== Saccharomyces cerevisiae virus L-A Major capsid protein (gag) [P32503] ==

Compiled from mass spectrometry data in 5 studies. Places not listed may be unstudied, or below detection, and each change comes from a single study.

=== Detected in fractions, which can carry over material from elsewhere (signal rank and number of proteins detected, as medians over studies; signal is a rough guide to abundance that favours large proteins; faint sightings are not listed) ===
• cultured cells, size-exclusion fraction 5 (high molecular weight)  #5 of 610 (1 study)
• cultured cells, size-exclusion fraction 6 (high molecular weight)  #21 of 580 (1 study)
• cultured cells, autophagic bodies  #140 of 2200 (1 study)
• cultured cells, chromatin  #460 of 4300 (2 studies, 220 to 700)

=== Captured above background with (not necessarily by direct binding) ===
• TAP pull-downs from Saccharomyces cerevisiae BY4741 cells grown in YPD | Prp43-TAP pull-down vs untagged control pull-down | quantified only in Prp43-TAP (n=4)